# Gallus gallus GHITM (Uncharacterized protein)

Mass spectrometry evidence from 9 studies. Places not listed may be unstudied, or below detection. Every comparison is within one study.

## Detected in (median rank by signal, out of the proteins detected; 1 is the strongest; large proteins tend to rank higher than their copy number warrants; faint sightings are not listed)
* liver [no. 1600 of 5300 (1 study)]
* embryonic fibroblasts [no. 1100 of 2300 (1 study)]
* bursa of Fabricius (Gallus gallus with Reticuloendotheliosis virus) [no. 1800 of 5600 (1 study)]
* chondrogenic micromass culture [no. 2000 of 5900 (1 study)]
* midbrain [no. 2300 of 5800 (1 study)]
* DT40 cells [no. 2500 of 5100 (2 studies, 2400 to 2600)]
* brain [no. 2800 of 6300 (1 study)]

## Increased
* chondrogenic micromass cultures from chicken embryonic limb bud chondroprogenitor cells; day 15 vs day 1 of chondrogenic culture: 1.8× (n=3)

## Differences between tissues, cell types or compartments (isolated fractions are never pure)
* Gallus gallus embryo cells; migrasomes (trypsin) vs cell body: 1.4× higher (n=2)